== Rattus norvegicus Protein CASC3 (Casc3) ==

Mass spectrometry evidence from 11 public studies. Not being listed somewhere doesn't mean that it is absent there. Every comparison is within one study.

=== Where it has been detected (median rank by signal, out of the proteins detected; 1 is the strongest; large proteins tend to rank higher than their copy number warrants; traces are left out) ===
  kidney — no. 3200 of 7600 (2 studies, 1300 to 5000)
  INS-1 832/13 cells — no. 2200 of 3200 (1 study)
  INS-1 cells — no. 3100 of 5000 (1 study)
  INS-1E cells — no. 4700 of 10000 (1 study)
  testis — no. 3600 of 5600 (1 study)
  neurointermediate lobe of pituitary — no. 4100 of 7000 (1 study)
  heart primordium — no. 4200 of 7200 (1 study)
  glomerulus — no. 4100 of 6200 (1 study)
  primitive heart tube — no. 4800 of 7100 (1 study)

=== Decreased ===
  7-day myotubes vs undifferentiated myoblasts [membrane-enriched fraction of rat L6 myoblast cell line differentiated into myotubes]: 1.5× (n=3)

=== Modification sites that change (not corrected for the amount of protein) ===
  S145 phosphorylation (Q8K3X0): hyperosmotic stress vs untreated [differentiated rat L6 myotubes]: 1.5× lower (n=3)
  S34 phosphorylation (Q8K3X0): thapsigargin vs untreated [differentiated rat L6 myotubes]: 1.6× higher (n=4)